## FKBP14 Peptidylprolyl isomerase, Gallus gallus [E1C487]

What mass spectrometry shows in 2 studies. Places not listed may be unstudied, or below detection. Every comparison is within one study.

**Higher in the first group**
- chondrogenic micromass cultures from chicken embryonic limb bud chondroprogenitor cells; day 15 vs day 1 of chondrogenic culture: 5.2-fold (n=3)
- chondrogenic micromass cultures from chicken embryonic limb bud chondroprogenitor cells; day 6 vs day 1 of chondrogenic culture: 4.5-fold (n=3)

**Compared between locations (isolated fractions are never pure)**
- Gallus gallus embryo cells; migrasomes (trypsin) vs cell body: 2.2-fold higher (n=2)